Arabidopsis thaliana PTAC12, Protein PLASTID TRANSCRIPTIONALLY ACTIVE 12, chloroplastic

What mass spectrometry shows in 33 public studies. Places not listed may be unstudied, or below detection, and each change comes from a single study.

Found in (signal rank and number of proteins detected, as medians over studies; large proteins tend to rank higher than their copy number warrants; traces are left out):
seedling	rank 1800 of 4800 (12 studies, middle half 1400 to 2200)
seed	rank 1000 of 1400 (1 study)
whole plant	rank 2400 of 7700 (2 studies, 1500 to 3400)
rosette	rank 2000 of 4600 (2 studies, 1600 to 2500)
leaf	rank 1700 of 3000 (5 studies, 1000 to 2000)
shoot	rank 2600 of 4400 (3 studies, 1300 to 2900)

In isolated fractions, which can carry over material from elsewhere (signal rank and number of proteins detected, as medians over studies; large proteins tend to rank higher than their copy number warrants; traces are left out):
leaf nuclei, nuclear extract	rank 460 of 1600 (1 study)
shoot, thylakoids	rank 620 of 2600 (1 study)
inflorescence, nuclei-enriched extract	rank 800 of 3200 (1 study)

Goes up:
48 h vs 26 h after imbibition, in seeds of Arabidopsis thaliana Col-0: 1.8-fold (n=3)
72 h vs 48 h after imbibition, in seeds of Arabidopsis thaliana Col-0: 2.1-fold (n=3)
imbibed (48 h) vs after-ripened seeds, monosomal fraction, in seeds of Arabidopsis thaliana accession Col-0: 4.3-fold (n=3)
clpc1 mutant vs wild type, in seedlings of Arabidopsis thaliana Col-0: 2-fold (n=3)
24 h white light vs 0 h (etiolated), in whole seedlings of Arabidopsis thaliana Col-0 grown 3 days in the dark: 2.1-fold (n=3)
72 h white light vs 0 h (etiolated), in whole seedlings of Arabidopsis thaliana Col-0 grown 3 days in the dark: 1.8-fold (n=3)
96 h white light vs 0 h (etiolated), in whole seedlings of Arabidopsis thaliana Col-0 grown 3 days in the dark: 1.6-fold (n=3)

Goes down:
lincomycin vs untreated, in Col-0, in 6-day-old Arabidopsis thaliana Col-0 seedlings: 2-fold (n=3)
carbon starvation vs control with carbon, in Arabidopsis thaliana Col-0 plants: 2.1-fold (n=4)
nitrogen starvation vs control with nitrogen, in Arabidopsis thaliana Col-0 plants: 6-fold (n=4)
carbon starvation vs control with carbon, in atg5 knockout, in Arabidopsis thaliana plants: 1.5-fold (n=4)
nitrogen starvation vs control with nitrogen, in atg5 knockout, in Arabidopsis thaliana plants: 10-fold (n=4); this study has 4 more such comparisons

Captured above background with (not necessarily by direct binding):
YFP-RH3 pull-down vs untransformed control, Pst DC3000 hrcC- inoculated, in anti-GFP pull-downs from leaves of adult Arabidopsis thaliana plants inoculated with Pseudomonas syringae pv. tomato DC3000 hrcC-: 4.8-fold (n=3)
YFP-RH3 pull-down vs untransformed control, Pst DC3000 (HopZ1a) inoculated, in anti-GFP pull-downs from leaves of adult Arabidopsis thaliana plants inoculated with Pseudomonas syringae pv. tomato DC3000 (HopZ1a): 4.4-fold (n=3)
ERC1-TurboID pull-down vs TurboID alone, in streptavidin pull-downs of biotinylated proteins from Arabidopsis thaliana seedlings expressing TurboID: quantified only in ERC1-TurboID (n=3)
3HA-mCherry-FD pull-down vs control pull-down, in anti-HA pull-downs of nuclear extracts from Arabidopsis thaliana seedlings: 2.9-fold (n=3)
ACINUS-VENUS-TurboID pull-down vs YFP-TurboID control pull-down, in anti-GFP pull-downs from nucleus-enriched extracts of 10-day-old Arabidopsis thaliana seedlings: quantified only in ACINUS bait (n=3)